# aldoc (Fructose-bisphosphate aldolase), Xenopus tropicalis

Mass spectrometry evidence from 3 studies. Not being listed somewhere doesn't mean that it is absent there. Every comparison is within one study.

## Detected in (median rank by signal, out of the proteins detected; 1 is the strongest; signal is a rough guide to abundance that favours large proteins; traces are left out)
- embryo  #30 of 1900 (1 study)
- toe tip  #260 of 2300 (1 study)
- back skin  #260 of 2100 (1 study)
- toe tip with claw  #410 of 2100 (1 study)

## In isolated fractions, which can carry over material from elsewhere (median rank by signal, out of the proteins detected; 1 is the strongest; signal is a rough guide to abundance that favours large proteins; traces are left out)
- skin, stratum corneum  #300 of 1200 (1 study)